Title: RFLNB Refilin-B in Homo sapiens

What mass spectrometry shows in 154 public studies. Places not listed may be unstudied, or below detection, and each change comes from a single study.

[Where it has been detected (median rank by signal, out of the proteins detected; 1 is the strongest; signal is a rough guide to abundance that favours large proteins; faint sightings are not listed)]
• blood neutrophils  no. 1000 of 4000 (6 studies, 830 to 1700)
• IMR-90 cells  no. 1500 of 7500 (1 study)
• leukemic stem/progenitor cells  no. 1700 of 7800 (1 study)
• neutrophils  no. 1200 of 3200 (3 studies, 1200 to 1400)
• monocytes  no. 1400 of 3900 (1 study)
• mobilized peripheral blood CD34+ cells  no. 2300 of 8300 (1 study)
• U-937 cells  no. 1600 of 4000 (2 studies, 960 to 2300)
• skin fibroblasts  no. 1900 of 5000 (4 studies, 1800 to 3300)
• MUTZ-3 cells  no. 1900 of 4200 (1 study)
• blastocyst  no. 2300 of 5800 (1 study)
• low-density neutrophils  no. 1800 of 3200 (1 study)
• BJ-5ta cells  no. 2600 of 6400 (1 study)
• vertebra  no. 2500 of 5700 (1 study)
• HFFF-TERT fibroblasts (Homo sapiens with human cytomegalovirus)  no. 2500 of 5800 (1 study)
• CD8+ CAR-T cells  no. 2700 of 6400 (1 study)
• fibroblasts  no. 2400 of 4700 (3 studies, 2000 to 4900)
• OCI-AML2 cells  no. 2600 of 5200 (2 studies, 2100 to 3100)
• OCI-AML3 cells  no. 2600 of 5200 (2 studies, 1200 to 3900)
• MEL202 R625G-DEG cells  no. 3200 of 7900 (1 study)
• choroid plexus organoids  no. 2900 of 6300 (1 study)
• MV4-11 cells  no. 3200 of 7400 (3 studies, 2400 to 4300)
• dermal fibroblasts  no. 2800 of 5900 (5 studies, 1500 to 4300)
• dental pulp stem cells  no. 2500 of 4400 (1 study)
• AML cells  no. 2800 of 5700 (3 studies, 1600 to 3000)
• HFFF2 cells  no. 3100 of 6700 (1 study)
• peripheral blood leukemia cells  no. 2900 of 5600 (3 studies, 2800 to 3400)
• HEK293T cells  no. 3400 of 7500 (8 studies, middle half 2900 to 3900)
• pelvis  no. 2900 of 5400 (1 study)
• peripheral blood mononuclear cells  no. 3100 of 6500 (2 studies, 2000 to 4300)
• TIG-3 cells  no. 3300 of 6700 (1 study)
• peripheral blood AML blasts  no. 3000 of 5500 (1 study)
• SNU-423 cells  no. 3300 of 6600 (1 study)
• iPSC-derived macrophages  no. 3900 of 9100 (1 study)
• AML blasts  no. 3100 of 5800 (2 studies, 2800 to 3400)
• Jurkat cells  no. 3600 of 7500 (3 studies, 2400 to 5300)
• peripheral blood leukocytes  no. 2700 of 4100 (1 study)
• endothelial colony forming cells  no. 4000 of 8300 (1 study)
• 1BR3-hTERT cells  no. 3800 of 7400 (1 study)
• HUVEC-CS cells  no. 3400 of 5900 (1 study)
• Flp-In T-REx 293 cells  no. 4100 of 8300 (1 study)
• 2-cell embryo  no. 3500 of 6100 (1 study)
• DKFZ-BT40 cells  no. 3400 of 5600 (1 study)
• CD4+CCR6+ T cells  no. 3200 of 5000 (1 study)
• HEK293 cells  no. 4300 of 8800 (8 studies, middle half 3600 to 4900)
• HAP1 cells  no. 3900 of 7300 (4 studies, 3600 to 4300)
• OCI-AML5 cells  no. 3600 of 5900 (1 study)
• Flp-In 293 cells  no. 4100 of 7700 (1 study)
• naive T cells  no. 3500 of 5400 (1 study)
• skull  no. 3400 of 5100 (1 study)
• HepG2 cells  no. 4300 of 8200 (1 study)
• embryonic stem cells  no. 4100 of 7200 (1 study)
• cardiac endothelial cells  no. 4500 of 8400 (1 study)
• CD34+ hematopoietic stem/progenitor cells  no. 4100 of 7000 (1 study)
• U2OS cells  no. 4400 of 8000 (4 studies, 4300 to 5100)
• germinal vesicle oocytes  no. 3900 of 6000 (1 study)
• cancer cell lines  no. 4300 of 7300 (1 study)
• COR-L24 cells  no. 4700 of 8500 (1 study)
• iPSC-derived retinal pigment epithelium  no. 4400 of 7600 (1 study)
• SW480 cells  no. 4800 of 8800 (2 studies, 4200 to 5400)
• TEX cells  no. 4200 of 6800 (1 study)
• T-REx-293 cells  no. 5000 of 8900 (1 study)
• KYSE-270 cells  no. 4800 of 8300 (1 study)
• cholangiocytes  no. 4600 of 7500 (1 study)
• HFFF-TERT fibroblasts (Homo sapiens with Human betaherpesvirus 5)  no. 4200 of 6200 (1 study)
• HCT116 cells  no. 4700 of 7700 (2 studies, 4600 to 4800)
• HFFF2 cells (Homo sapiens with Human betaherpesvirus 5)  no. 4400 of 6800 (1 study)
• retinal pigment epithelium  no. 4500 of 7100 (1 study)
• NB4 cells  no. 4200 of 6000 (1 study)
• HMC3 cells  no. 4900 of 8100 (2 studies, 4700 to 5000)
• blood outgrowth endothelial cells  no. 5000 of 8300 (1 study)
• HUVEC  no. 5200 of 8900 (2 studies, 5100 to 5300)
• kidney endothelial cells  no. 5200 of 8500 (1 study)
• A2780 cells  no. 4800 of 7300 (1 study)
• mesenchymal stem cells  no. 4900 of 7500 (1 study)
• lung endothelial cells  no. 5200 of 8500 (1 study)
• MD55A3 cells  no. 5000 of 7700 (1 study)
• brain endothelial cells  no. 5300 of 8500 (1 study)
• PANC-1 cells  no. 5100 of 7800 (1 study)
• fibroblasts (Homo sapiens with Murine respirovirus)  no. 5000 of 7300 (1 study)
• induced pluripotent stem cells  no. 5500 of 8700 (4 studies, 3900 to 6200)
• A549 cells  no. 5200 of 8000 (4 studies, 2200 to 6600)
• HEK293 Flp-In cells  no. 5600 of 8400 (1 study)
• liver endothelial cells  no. 5600 of 8400 (1 study)
• embryoid bodies  no. 6400 of 9500 (1 study)

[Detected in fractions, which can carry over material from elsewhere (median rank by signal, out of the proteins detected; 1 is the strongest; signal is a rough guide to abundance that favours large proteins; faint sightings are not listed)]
• A549 cells, early endosomes (Homo sapiens with Influenza A virus)  no. 1500 of 7400 (1 study)
• IMR-90 cells, soluble fraction  no. 1800 of 7100 (1 study)

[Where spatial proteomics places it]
• nucleus (UniProt gives cytoplasm and cytoskeleton)  NCI-H2009 cells
• actin cytoskeleton  HEK293 cells

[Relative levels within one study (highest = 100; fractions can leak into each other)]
• autonomic ganglia cancer cell lines 100, soft tissue cancer cell lines 53, bone cancer cell lines 50, thyroid cancer cells 47, down to biliary tract cancer cell lines 7
• BT-549 cells 100, HCC1937 cells 47, HCC2157 cells 43, HCC1599 cells 41, down to MDA-MB-468 cells 24
• OCI-AML2 cells 100, OCI-AML5 cells 68, OCI-AML3 cells 55, ML-2 cells 44, down to PL-21 cells 12
• TALL-104 cells 100, CCRF-HSB-2 cells 71, Kasumi-10 cells 68, CCRF-CEM cells 55, down to MHH-CALL-3 cells 6
• fractions of neural stem cells: nucleus 100, whole 32, cytosol 24

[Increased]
• primary B cells isolated from human peripheral blood and cultured; EBV infection (4 days) vs uninfected: 2.9x (n=3)
• primary B cells isolated from human peripheral blood and cultured; EBV infection (7 days) vs uninfected: 3.7x (n=3)
• primary B cells isolated from human peripheral blood and cultured; EBV infection (14 days) vs uninfected: 5.1x (n=3)
• primary B cells isolated from human peripheral blood and cultured; EBV infection (28 days) vs uninfected: 3.5x (n=3)
• cultured human cells (FamB set); Torin vs DMSO: 1.3x (n=4)
• human HEK293T cells; chronic heat stress 39 °C for 4 days vs 37 °C, wild type: 1.9x (n=3)
• human HL-60 clone 15 cells; sodium butyrate plus IL-5 (5 days) vs undifferentiated: 2x (n=4)
• human HT-1080 cells; NCGC-6782 (1 µM, 24 h) vs DMSO: 2.2x (n=4)
• decellularized extracellular matrix deposited by iPSC-derived cardiac fibroblasts; pro-fibrotic conditions (no bFGF, higher seeding density) vs control (bFGF): 3.8x (n=3)
• human PaTu-8988T pancreatic cancer cells; 5 uM brequinar (24 h) vs DMSO: 1.6x (n=3)
• human induced pluripotent stem cell-derived retinal pigment epithelium monolayers; 48 h after enzymatic dissociation vs undissociated monolayer: 1.3x (n=3)
• human SH-SY5Y neuroblastoma cells; heterozygous USP7 knockout vs wild type, differentiated: 2.1x (n=3)
• human SH-SY5Y neuroblastoma cells; retinoic acid in 10% FBS for 6 days vs undifferentiated: 2x (n=3)

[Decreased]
• human A549 lung adenocarcinoma cells; bleomycin (60 ug/mL, 72 h) vs DMSO control: 2x (n=5)
• human A549 lung epithelial cells carrying an ISG15-promoter Renilla reporter (AIR cells); wild-type IFN-beta 10x vs mock: 1.8x (n=3)
• human A549 lung epithelial cells carrying an ISG15-promoter Renilla reporter (AIR cells); IFN-beta deltaS13 10x vs mock: 2.7x (n=3)
• human ASC/TERT1 adipose-derived mesenchymal stem cells carrying an empty vector; osteogenic induction for 14 days vs growth medium (day 0), mock control cells: 1.8x (n=3)
• human neural stem cells differentiated in culture for 14 days vs human neural stem cells in culture; 14 days of differentiation (PBS) vs undifferentiated: quantified only in undifferentiated (n=3)
• embryoid bodies differentiated from human hi12 iPSCs vs human hi12 induced pluripotent stem cells; embryoid bodies vs iPSCs: 4.9x (n=3)
• embryoid bodies differentiated from human HS980 embryonic stem cells vs human HS980 embryonic stem cells; embryoid body differentiation vs undifferentiated stem cells: 1.8x (n=3)
• human fibroblast cells; Sendai virus (8 h) vs uninfected: 1.3x (n=2)
• human HCT116 cells with auxin-inducible degron-tagged UPF1; auxin-induced UPF1 depletion (15 h) vs DMSO: 1.5x (n=5)
• human HCT116 cells with auxin-inducible degron-tagged UPF1; auxin-induced UPF1 depletion (18 h) vs DMSO: 1.6x (n=5)
• human HCT116 cells with auxin-inducible degron-tagged UPF1; auxin-induced UPF1 depletion (24 h) vs DMSO: 2x (n=4)
• human HEK293 cells; BI03058451 (1 µM, 24 h) vs DMSO: 1.3x (n=3)
• human HEK293 cells; CC-885 (1 µM, 24 h) vs DMSO: 1.4x (n=3)
• human HEK293T cells; NDUFB10 knockout vs wild type: quantified only in wild type (n=3)
• human HFF-1 foreskin fibroblasts; HCMV infection (48 h) vs mock, in wild-type cells: 2.5x (n=4)
• human HFF-1 foreskin fibroblasts; HCMV infection (72 h) vs mock, in wild-type cells: 2.9x (n=4)
• human HFFF-TERT telomerase-immortalised foreskin fibroblasts; MVA infection (18 h) vs mock-infected: 1.5x (n=2)
• human HFFF-TERT telomerase-immortalised foreskin fibroblasts; MVA infection with cytosine arabinoside (18 h) vs mock-infected: 1.7x (n=2)
• human HMC3 microglial cells; Torin2 (24 h) vs DMSO: 2x (n=3)
• NP-40-soluble fraction of human IMR90 lung fibroblasts; replicative senescent vs proliferative: 2.5x (n=4)
• NP-40-soluble fraction of human IMR90 lung fibroblasts; replicative senescent vs proliferative, both ATP-supplemented: 2.6x (n=4)
• total lysate of human IMR90 lung fibroblasts; replicative senescent vs proliferative: 2.3x (n=4)
• proliferative early-passage human IMR90 lung fibroblasts; serum starvation (0.01% FBS, 1 day) vs complete medium: 1.7x (n=3)
• human IMR90 lung fibroblasts; replicative senescence vs proliferative cells: 2.5x (n=4)
• human IMR90 lung fibroblasts; replicative senescence vs proliferative: 2x (n=4)
• human IMR90 lung fibroblasts; replicative senescence vs proliferative, both treated with 8 uM Bortezomib for 4 h: 1.7x (n=4)
• H9 human embryonic stem cells differentiating into induced neurons by NGN2 induction; day 6 vs day 0 of neuronal differentiation: 1.6x (n=2)
• H9 human embryonic stem cells differentiating into induced neurons by NGN2 induction; day 8 vs day 0 of neuronal differentiation: 1.7x (n=2)
• H9 human embryonic stem cells differentiating into induced neurons by NGN2 induction; day 10 vs day 0 of neuronal differentiation: 2.2x (n=2)
• H9 human embryonic stem cells differentiating into induced neurons by NGN2 induction; day 12 vs day 0 of neuronal differentiation: 2.7x (n=2)
• human induced pluripotent stem cells 201B7 vs human dermal fibroblasts HDF1388 in culture; iPSC 201B7 vs parental dermal fibroblasts: 2.2x (n=3)
• human KOLF2.1J iPSCs differentiated into neurons in culture; day 3 of neuronal differentiation vs undifferentiated iPSCs: 2.5x (n=5)
• human Ff-I01 iPSCs differentiated into hepatocyte-like cells in 2D culture; day 7 of differentiation vs day 0 iPSCs: 5.9x (n=3)
• human Ff-I01 iPSCs differentiated into hepatocyte-like cells in 2D culture; day 9 of differentiation vs day 0 iPSCs: 5.1x (n=3)
• human Ff-I01 iPSCs differentiated into hepatocyte-like cells in 2D culture; day 11 of differentiation vs day 0 iPSCs: 5x (n=3)
• human Ff-I01 iPSCs differentiated into hepatocyte-like cells in 2D culture; day 13 of differentiation vs day 0 iPSCs: 3.8x (n=3)
• human Ff-I01 iPSCs differentiated into hepatocyte-like cells in 2D culture; day 21 of differentiation vs day 0 iPSCs: 3.5x (n=3)
• human JMSU1 bladder cancer cells; erdafitinib-resistant vs parental: 1.5x (n=3)
• human LX2 hepatic stellate cells; A-83-01 vs no inhibitor, both with TGFb: 1.7x (n=3)
• human MOLM-14 acute myeloid leukemia cells; 100 nM crenolanib vs DMSO control: 2.8x (n=3)
• human MOLM-14 acute myeloid leukemia cells; crenolanib plus HPI-1 combination vs DMSO control: 1.7x (n=3)
• chromatin-enriched fraction of human H9 naive pluripotent stem cells; DNMT3L knockout vs wild type: 2x (n=3)
• human PANC-1 pancreatic cancer cells; RMC-7977 (168 h) vs DMSO: 1.6x (n=3)
• human SH-SY5Y neuroblastoma cells; differentiated vs undifferentiated, wild type: 2.1x (n=3)
• human U1 promonocytic cells latently infected with HIV-1; prostratin vs untreated: 1.4x (n=3)
• human U1 promonocytic cells latently infected with HIV-1; DON vs untreated: 1.5x (n=3)
• human U1 promonocytic cells latently infected with HIV-1; DON plus prostratin vs untreated: 1.8x (n=3)
• human U937 promonocytic cells; DON vs untreated: 1.7x (n=3)
• human U937 promonocytic cells; DON plus prostratin vs untreated: 2x (n=3)
• tissue-engineered human veins; reconditioning with whole blood vs decellularized: 1.4x (n=15)

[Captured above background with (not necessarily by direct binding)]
• anti-FLAG pull-downs from human AC16 cardiomyocytes; FLAG-PLIN5 pull-down vs FLAG-β-Gal pull-down: quantified only in PLIN5 wt IP (n=3)
• anti-FLAG pull-downs from human AC16 cardiomyocytes; FLAG-PLIN5(Δ461-463) pull-down vs FLAG-β-Gal pull-down: quantified only in PLIN5 Δ461-463 IP (n=3)
• streptavidin pull-downs from human HEK293T cells transiently expressing BirA* fusion proteins; BirA*-LSD1 pull-down vs BirA*-NLS: 3.1x (n=3)
• pull-downs from human primary CD4+ T cells differentiated in culture into Th17 cells; anti-phospho-STAT3 (Y705) pull-down vs IgG control pull-down, scrambled siRNA: quantified only in Scrambled pSTAT3 (n=4)

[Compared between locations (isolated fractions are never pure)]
• Homo sapiens CD4+ T cells; nucleus vs cytosol, resting cells: 2.2x lower (n=3)
• Homo sapiens CD4+ T cells; membrane/organelle fraction vs cytosol, resting cells: 2.9x lower (n=3)
• Homo sapiens HEK293F cells; nuclear fraction vs cytoplasmic fraction: 3.4x higher (n=4)
• Homo sapiens; HepG2 cells vs PH5CH hepatocytes: 4.7x lower (n=3)
• Homo sapiens; HLE cells vs PH5CH hepatocytes: 3.4x lower (n=3)
• human neural stem cells; nucleus vs whole cell input: 3.1x higher (n=4)
• human neural stem cells; nucleus vs cytosol: 4.1x higher (n=4)

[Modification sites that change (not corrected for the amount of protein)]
• S26 phosphorylation (Q8N5W9): mononuclear cells from acute myeloid leukemia patient blood, snap-frozen; overnight delay vs direct processing, both snap-frozen: 6.6x higher (n=2)
• S34 phosphorylation (Q8N5W9): mononuclear cells from acute myeloid leukemia patient blood, snap-frozen; overnight delay vs direct processing, both snap-frozen: quantified only in overnight, snap-frozen (n=2)
• S6 phosphorylation (Q8N5W9): human cardiac myocytes (HCM) in culture; 10% serum (10 min) vs untreated: 3.1x higher (n=4)
• S6 phosphorylation (Q8N5W9): human HaCaT cells; 10% serum (10 min) vs untreated: 2.8x higher (n=4)
• S6 phosphorylation (Q8N5W9): human hepatocellular carcinoma cells, phosphopeptide-enriched; glucagon vs vehicle: 9.1x higher (n=4)
• S6 phosphorylation (Q8N5W9): human HepG2 cells; 10% serum (10 min) vs untreated: 1.7x higher (n=4)
• S6 phosphorylation (Q8N5W9): human MIA PaCa-2 cells; 10% serum (10 min) vs untreated: 3.1x higher (n=4)
• S6 phosphorylation (Q8N5W9): human ML-1 cells; 10% serum (10 min) vs untreated: 2.2x higher (n=4)
• S6 phosphorylation (Q8N5W9): human pancreatic ductal adenocarcinoma cells; copanlisib plus subasumstat (24 h) vs vehicle control (24 h): 1.9x lower (n=3)
• S6 phosphorylation (Q8N5W9): human retinal pigment epithelial cells; USP7 inhibitor (2 h) vs untreated: 1.4x higher (n=3)
• S6 phosphorylation (Q8N5W9): human retinal pigment epithelial cells; okadaic acid vs untreated: 2.5x higher (n=3)
• S6 phosphorylation (Q8N5W9): human RPE-1 retinal pigment epithelial cells; DYRK1A(WT)-SFB overexpression vs parental: 1.5x lower (n=4)
• S6 phosphorylation (Q8N5W9): human RPE-1 retinal pigment epithelial cells; kinase-dead DYRK1A(K188R)-SFB vs wild-type DYRK1A-SFB overexpression: 1.6x higher (n=4)
• S6 phosphorylation (Q8N5W9): human SW-480 colorectal adenocarcinoma cells; LB-100 (4 µM, 12 h) vs untreated: 1.8x higher (n=4)
• S71 phosphorylation (Q8N5W9): human ML-1 cells; 10% serum (10 min) vs untreated: 25x lower (n=4)